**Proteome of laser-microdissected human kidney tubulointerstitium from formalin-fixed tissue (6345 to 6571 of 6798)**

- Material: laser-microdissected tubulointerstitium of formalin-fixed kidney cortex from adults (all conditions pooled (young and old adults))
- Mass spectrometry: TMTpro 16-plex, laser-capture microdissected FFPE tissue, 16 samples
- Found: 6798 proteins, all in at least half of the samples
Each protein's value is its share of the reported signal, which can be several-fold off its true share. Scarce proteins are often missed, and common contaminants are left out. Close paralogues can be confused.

Rank,Gene,Protein id,Description,Share (ppm)
6345,TDRP,Q86YL5,Testis development-related protein,5.5
6346,CLDN10,P78369,Claudin-10,5.5
6347,PROCR,Q9UNN8,Endothelial protein C receptor,5.5
6348,FRG1,Q14331,Protein FRG1,5.5
6349,SGCB,Q16585,Beta-sarcoglycan,5.5
6350,SIKE1,Q9BRV8,Suppressor of IKBKE 1,5.5
6351,P4HTM,Q9NXG6,Transmembrane prolyl 4-hydroxylase,5.5
6352,MED27,Q6P2C8,Mediator of RNA polymerase II transcription subunit 27,5.5
6353,CCNL1,Q9UK58,Cyclin-L1,5.5
6354,NT5DC2,Q9H857,5'-nucleotidase domain-containing protein 2,5.5
6355,HDAC7,Q8WUI4,Histone deacetylase 7,5.5
6356,NOS1,P29475,Nitric oxide synthase 1,5.4
6357,FOCAD,Q5VW36,Focadhesin,5.4
6358,CCDC97,Q96F63,Coiled-coil domain-containing protein 97,5.4
6359,DHFR,P00374,Dihydrofolate reductase,5.4
6360,SPPL2A,Q8TCT8,Signal peptide peptidase-like 2A,5.4
6361,TERF2,Q15554,Telomeric repeat-binding factor 2,5.4
6362,ARHGEF10,O15013,Rho guanine nucleotide exchange factor 10,5.4
6363,MAP1LC3B/MAP1LC3B2,Q9GZQ8,Microtubule-associated protein 1 light chain 3 beta,5.4
6364,SLC25A21,Q9BQT8,Mitochondrial 2-oxodicarboxylate carrier,5.4
6365,MCM4,P33991,DNA replication licensing factor MCM4,5.4
6366,UMAD1,C9J7I0,UBAP1-MVB12-associated (UMA)-domain containing protein 1,5.3
6367,FDX2,Q6P4F2,"Ferredoxin-2, mitochondrial",5.3
6368,RGS19,P49795,Regulator of G-protein signaling 19,5.3
6369,ANAPC16,Q96DE5,Anaphase-promoting complex subunit 16,5.3
6370,AKAP17A,Q02040,A-kinase anchor protein 17A,5.3
6371,MASP2,O00187,Mannan-binding lectin serine protease 2,5.3
6372,CDK12,Q9NYV4,Cyclin-dependent kinase 12,5.3
6373,SLC39A5,Q6ZMH5,Zinc transporter ZIP5,5.3
6374,MYL1,P05976,"Myosin light chain 1/3, skeletal muscle isoform",5.3
6375,GABPB1,Q06547,GA-binding protein subunit beta-1,5.3
6376,CFAP410,O43822,Cilia- and flagella-associated protein 410,5.3
6377,TGFBR2,P37173,TGF-beta receptor type-2,5.3
6378,RPS29,P62273,Small ribosomal subunit protein uS14,5.3
6379,BAK1,Q16611,Bcl-2 homologous antagonist/killer,5.2
6380,PHF10,Q8WUB8,PHD finger protein 10,5.2
6381,CERS2,Q96G23,Ceramide synthase 2,5.2
6382,RANGRF,Q9HD47,Ran guanine nucleotide release factor,5.2
6383,LPAR1,Q92633,Lysophosphatidic acid receptor 1,5.2
6384,SUMO1,P63165,Small ubiquitin-related modifier 1,5.2
6385,MAP4K4,O95819,Mitogen-activated protein kinase kinase kinase kinase 4,5.2
6386,PTGS1,P23219,Prostaglandin G/H synthase 1,5.2
6387,SLC35F2,Q8IXU6,Solute carrier family 35 member F2,5.2
6388,TIMP2,P16035,Metalloproteinase inhibitor 2,5.2
6389,RGCC,Q9H4X1,Regulator of cell cycle RGCC,5.1
6390,ELANE,P08246,Neutrophil elastase,5.1
6391,ARHGAP32,A7KAX9,Rho GTPase-activating protein 32,5.1
6392,HSPB7,Q9UBY9,Heat shock protein beta-7,5.1
6393,CDR2L,Q86X02,Cerebellar degeneration-related protein 2-like,5.1
6394,SMG9,Q9H0W8,Nonsense-mediated mRNA decay factor SMG9,5.1
6395,CAMLG,P49069,Guided entry of tail-anchored proteins factor CAMLG,5.1
6396,IFT81,Q8WYA0,Intraflagellar transport protein 81 homolog,5.1
6397,CLEC16A,Q2KHT3,Protein CLEC16A,5.1
6398,SRGAP1,Q7Z6B7,SLIT-ROBO Rho GTPase-activating protein 1,5.1
6399,NSL1,Q96IY1,Kinetochore-associated protein NSL1 homolog,5.1
6400,LSM12,Q3MHD2,Protein LSM12,5
6401,PEX12,O00623,Peroxisome assembly protein 12,5
6402,RSPRY1,Q96DX4,RING finger and SPRY domain-containing protein 1,5
6403,PLCD3,Q8N3E9,"1-phosphatidylinositol 4,5-bisphosphate phosphodiesterase delta-3",5
6404,NCF1/NCF1B/NCF1C,P14598,Neutrophil cytosol factor 1,5
6405,NOTCH2,Q04721,Neurogenic locus notch homolog protein 2,5
6406,CNDP1,Q96KN2,Beta-Ala-His dipeptidase,5
6407,PDSS1,Q5T2R2,All trans-polyprenyl-diphosphate synthase PDSS1,5
6408,USF1,P22415,Upstream stimulatory factor 1,5
6409,DBH,P09172,Dopamine beta-hydroxylase,5
6410,RPS6KA4,O75676,Ribosomal protein S6 kinase alpha-4,5
6411,NAB2,Q15742,NGFI-A-binding protein 2,5
6412,B3GLCT,Q6Y288,"Beta-1,3-glucosyltransferase",5
6413,CAMK1D,Q8IU85,Calcium/calmodulin-dependent protein kinase type 1D,5
6414,SP3,Q02447,Transcription factor Sp3,5
6415,USP48,Q86UV5,Ubiquitin carboxyl-terminal hydrolase 48,5
6416,GPN1,Q9HCN4,GPN-loop GTPase 1,5
6417,ILDR1,Q86SU0,Immunoglobulin-like domain-containing receptor 1,4.9
6418,TBC1D20,Q96BZ9,TBC1 domain family member 20,4.9
6419,FHIP1A,Q05DH4,FHF complex subunit HOOK-interacting protein 1A,4.9
6420,C1orf122,Q6ZSJ8,Uncharacterized protein C1orf122,4.9
6421,SRPX2,O60687,Sushi repeat-containing protein SRPX2,4.9
6422,ARFGEF3,Q5TH69,Brefeldin A-inhibited guanine nucleotide-exchange protein 3,4.9
6423,FCER1G,P30273,High affinity immunoglobulin epsilon receptor subunit gamma,4.9
6424,HPS5,Q9UPZ3,BLOC-2 complex member HPS5,4.9
6425,PEX11A,O75192,Peroxisomal membrane protein 11A,4.9
6426,BRAP,Q7Z569,BRCA1-associated protein,4.9
6427,TLK1/TLK2,Q9UKI8,Serine/threonine-protein kinase tousled-like 1,4.9
6428,GALNT18,Q6P9A2,Polypeptide N-acetylgalactosaminyltransferase 18,4.9
6429,LYRM1,O43325,LYR motif-containing protein 1,4.8
6430,ZYG11B,Q9C0D3,Protein zyg-11 homolog B,4.8
6431,SOS2,Q07890,Son of sevenless homolog 2,4.8
6432,PAPPA,Q13219,Pappalysin-1,4.8
6433,INPP4B,O15327,Inositol polyphosphate 4-phosphatase type II,4.8
6434,TBXAS1,P24557,Thromboxane-A synthase,4.8
6435,DCP1B,Q8IZD4,mRNA-decapping enzyme 1B,4.8
6436,SCYL3,Q8IZE3,Protein-associating with the carboxyl-terminal domain of ezrin,4.8
6437,ATG101,Q9BSB4,Autophagy-related protein 101,4.8
6438,GPC1,P35052,Glypican-1,4.8
6439,MALT1,Q9UDY8,Mucosa-associated lymphoid tissue lymphoma translocation protein 1,4.8
6440,PEX11G,Q96HA9,Peroxisomal membrane protein 11C,4.8
6441,TBC1D14,Q9P2M4,TBC1 domain family member 14,4.8
6442,DGKQ,P52824,Diacylglycerol kinase theta,4.8
6443,NOXA1,Q86UR1,NADPH oxidase activator 1,4.8
6444,DOCK10,Q96BY6,Dedicator of cytokinesis protein 10,4.8
6445,BRF1,Q92994,Transcription factor IIIB 90 kDa subunit,4.7
6446,NDE1,Q9NXR1,Nuclear distribution protein nudE homolog 1,4.7
6447,ICAM2,P13598,Intercellular adhesion molecule 2,4.7
6448,JAM2,P57087,Junctional adhesion molecule B,4.7
6449,MAST4,O15021,Microtubule-associated serine/threonine-protein kinase 4,4.7
6450,CDK16,Q00536,Cyclin-dependent kinase 16,4.7
6451,INTS5,Q6P9B9,Integrator complex subunit 5,4.7
6452,SVIP/CCDC194,Q8NHG7,Small VCP/p97-interacting protein,4.6
6453,INTS2,Q9H0H0,Integrator complex subunit 2,4.6
6454,IGFBP6,P24592,Insulin-like growth factor-binding protein 6,4.6
6455,DNAH11,Q96DT5,Dynein axonemal heavy chain 11,4.6
6456,DCAF13,Q9NV06,DDB1- and CUL4-associated factor 13,4.6
6457,ZFP36L1,Q07352,mRNA decay activator protein ZFP36L1,4.6
6458,PARP9,Q8IXQ6,Protein mono-ADP-ribosyltransferase PARP9,4.6
6459,BTN2A1,Q7KYR7,Butyrophilin subfamily 2 member A1,4.6
6460,JMJD1C,Q15652,Probable JmjC domain-containing histone demethylation protein 2C,4.6
6461,WIZ,O95785,Protein Wiz,4.6
6462,WDR75,Q8IWA0,WD repeat-containing protein 75,4.6
6463,UNC93B1,Q9H1C4,Protein unc-93 homolog B1,4.6
6464,METTL1,Q9UBP6,tRNA (guanine-N(7)-)-methyltransferase,4.5
6465,TMCC3,Q9ULS5,Transmembrane and coiled-coil domain protein 3,4.5
6466,CELSR2,Q9HCU4,Cadherin EGF LAG seven-pass G-type receptor 2,4.5
6467,NHSL1,Q5SYE7,NHS-like protein 1,4.5
6468,RPL26L1,Q9UNX3,Ribosomal protein uL24-like,4.5
6469,TRMT2A,Q8IZ69,tRNA (uracil-5-)-methyltransferase homolog A,4.5
6470,BTAF1,O14981,TATA-binding protein-associated factor 172,4.4
6471,TCIRG1,Q13488,V-type proton ATPase 116 kDa subunit a 3,4.4
6472,SIGMAR1,Q99720,Sigma non-opioid intracellular receptor 1,4.4
6473,H2AC6/H2AC25/H2AC4,Q93077,Histone H2A type 1-C,4.4
6474,TLNRD1,Q9H1K6,Talin rod domain-containing protein 1,4.4
6475,SESN2,P58004,Sestrin-2,4.4
6476,IL1RAP,Q9NPH3,Interleukin-1 receptor accessory protein,4.4
6477,KIRREL1,Q96J84,Kin of IRRE-like protein 1,4.4
6478,CDK2/CDK3,P24941,Cyclin-dependent kinase 2,4.3
6479,TUBGCP6,Q96RT7,Gamma-tubulin complex component 6,4.3
6480,MICU2,Q8IYU8,"Calcium uptake protein 2, mitochondrial",4.3
6481,ACSL6,Q9UKU0,Long-chain-fatty-acid--CoA ligase 6,4.3
6482,RXRA/RXRG,P19793,Retinoic acid receptor RXR-alpha,4.3
6483,COX11,Q9Y6N1,"Cytochrome c oxidase assembly protein COX11, mitochondrial",4.3
6484,SIL1,Q9H173,Nucleotide exchange factor SIL1,4.3
6485,BLTP1,Q2LD37,Bridge-like lipid transfer protein family member 1,4.3
6486,ZNF598,Q86UK7,E3 ubiquitin-protein ligase ZNF598,4.3
6487,QSOX2,Q6ZRP7,Sulfhydryl oxidase 2,4.3
6488,SENP3,Q9H4L4,Sentrin-specific protease 3,4.3
6489,CEP131,Q9UPN4,Centrosomal protein of 131 kDa,4.2
6490,KDM2A,Q9Y2K7,Lysine-specific demethylase 2A,4.2
6491,MARVELD3,Q96A59,MARVEL domain-containing protein 3,4.2
6492,ZNF787,Q6DD87,Zinc finger protein 787,4.2
6493,PCF11,O94913,Pre-mRNA cleavage complex 2 protein Pcf11,4.2
6494,LARP1B,Q659C4,La-related protein 1B,4.2
6495,SMC6,Q96SB8,Structural maintenance of chromosomes protein 6,4.2
6496,TOR2A,Q5JU69,Torsin-2A,4.2
6497,MED10,Q9BTT4,Mediator of RNA polymerase II transcription subunit 10,4.1
6498,THG1L,Q9NWX6,Probable tRNA(His) guanylyltransferase,4.1
6499,DHX40,Q8IX18,Probable ATP-dependent RNA helicase DHX40,4.1
6500,LOXL4,Q96JB6,Lysyl oxidase homolog 4,4.1
6501,TANK,Q92844,TRAF family member-associated NF-kappa-B activator,4.1
6502,LIG4,P49917,DNA ligase 4,4.1
6503,TENT4B,Q8NDF8,Terminal nucleotidyltransferase 4B,4.1
6504,BBS9,Q3SYG4,Protein PTHB1,4
6505,SPG11,Q96JI7,Spatacsin,4
6506,ECD,O95905,Protein ecdysoneless homolog,4
6507,PDE5A,O76074,"cGMP-specific 3',5'-cyclic phosphodiesterase",4
6508,MBD1,Q9UIS9,Methyl-CpG-binding domain protein 1,4
6509,PRKD2,Q9BZL6,Serine/threonine-protein kinase D2,4
6510,SUDS3,Q9H7L9,Sin3 histone deacetylase corepressor complex component SDS3,4
6511,LEAP2,Q969E1,Liver-expressed antimicrobial peptide 2,4
6512,MTRF1L,Q9UGC7,"Peptide chain release factor 1-like, mitochondrial",4
6513,HLA-DQB1,P01920,"HLA class II histocompatibility antigen, DQ beta 1 chain",4
6514,MED18,Q9BUE0,Mediator of RNA polymerase II transcription subunit 18,4
6515,EMC6,Q9BV81,ER membrane protein complex subunit 6,4
6516,MCRIP2,Q9BUT9,MAPK regulated corepressor interacting protein 2,3.9
6517,TMEM41B,Q5BJD5,Transmembrane protein 41B,3.9
6518,ATP6V0A2,Q9Y487,V-type proton ATPase 116 kDa subunit a 2,3.9
6519,INTS13,Q9NVM9,Integrator complex subunit 13,3.9
6520,RPS19BP1,Q86WX3,Active regulator of SIRT1,3.9
6521,UVRAG,Q9P2Y5,UV radiation resistance-associated gene protein,3.9
6522,TESC,Q96BS2,Calcineurin B homologous protein 3,3.9
6523,RPP40,O75818,Ribonuclease P protein subunit p40,3.9
6524,CFHR3/CFHR4,Q02985,Complement factor H-related protein 3,3.8
6525,RCCD1,A6NED2,RCC1 domain-containing protein 1,3.8
6526,HEXD,Q8WVB3,Hexosaminidase D,3.8
6527,SPTLC3,Q9NUV7,Serine palmitoyltransferase 3,3.8
6528,SYNGR1,O43759,Synaptogyrin-1,3.8
6529,PRPF40B,Q6NWY9,Pre-mRNA-processing factor 40 homolog B,3.8
6530,TNNC2,P02585,"Troponin C, skeletal muscle",3.8
6531,SMPDL3B,Q92485,Acid sphingomyelinase-like phosphodiesterase 3b,3.8
6532,ADGRL2,O95490,Adhesion G protein-coupled receptor L2,3.8
6533,FBXO44,Q9H4M3,F-box only protein 44,3.8
6534,VMA22,Q96NT0,Vacuolar ATPase assembly protein VMA22,3.8
6535,BPI,P17213,Bactericidal permeability-increasing protein,3.8
6536,R3HCC1,Q9Y3T6,R3H and coiled-coil domain-containing protein 1,3.8
6537,LOXL3,P58215,Lysyl oxidase homolog 3,3.8
6538,KLHL26,Q53HC5,Kelch-like protein 26,3.8
6539,TSPAN33,Q86UF1,Tetraspanin-33,3.7
6540,SLC7A7,Q9UM01,Y+L amino acid transporter 1,3.7
6541,SRPK2,P78362,SRSF protein kinase 2,3.7
6542,MIDEAS,Q6PJG2,Mitotic deacetylase-associated SANT domain protein,3.7
6543,MYL2,P10916,"Myosin regulatory light chain 2, ventricular/cardiac muscle isoform",3.7
6544,RHBDD2,Q6NTF9,Rhomboid domain-containing protein 2,3.7
6545,CHST14,Q8NCH0,Carbohydrate sulfotransferase 14,3.7
6546,PPP1R16B,Q96T49,Protein phosphatase 1 regulatory inhibitor subunit 16B,3.7
6547,TOP3B,O95985,DNA topoisomerase 3-beta-1,3.6
6548,GRAMD4,Q6IC98,GRAM domain-containing protein 4,3.6
6549,LAMC3,Q9Y6N6,Laminin subunit gamma-3,3.6
6550,RCN3,Q96D15,Reticulocalbin-3,3.6
6551,SLC6A6,P31641,Sodium- and chloride-dependent taurine transporter,3.6
6552,ATP13A3,Q9H7F0,Polyamine-transporting ATPase 13A3,3.6
6553,VSNL1/HPCAL4,P62760,Visinin-like protein 1,3.6
6554,CSNK1E,P49674,Casein kinase I isoform epsilon,3.6
6555,INTS4,Q96HW7,Integrator complex subunit 4,3.5
6556,ZFAND2B,Q8WV99,AN1-type zinc finger protein 2B,3.5
6557,UBE2F,Q969M7,NEDD8-conjugating enzyme UBE2F,3.5
6558,BET1,O15155,BET1 homolog,3.5
6559,SNX13,Q9Y5W8,Sorting nexin-13,3.5
6560,PRTN3,P24158,Myeloblastin,3.5
6561,ATRAID,Q6UW56,All-trans retinoic acid-induced differentiation factor,3.5
6562,PEX10,O60683,Peroxisome biogenesis factor 10,3.5
6563,SPCS3,P61009,Signal peptidase complex subunit 3,3.4
6564,PI16,Q6UXB8,Peptidase inhibitor 16,3.4
6565,MMRN1,Q13201,Multimerin-1,3.4
6566,RBM45,Q8IUH3,RNA-binding protein 45,3.4
6567,DPH1,Q9BZG8,2-(3-amino-3-carboxypropyl)histidine synthase subunit 1,3.4
6568,MAP7D2,Q96T17,MAP7 domain-containing protein 2,3.3
6569,UBE2E2,Q96LR5,Ubiquitin-conjugating enzyme E2 E2,3.3
6570,DAP,P51397,Death-associated protein 1,3.3
6571,MAP3K5,Q99683,Mitogen-activated protein kinase kinase kinase 5,3.3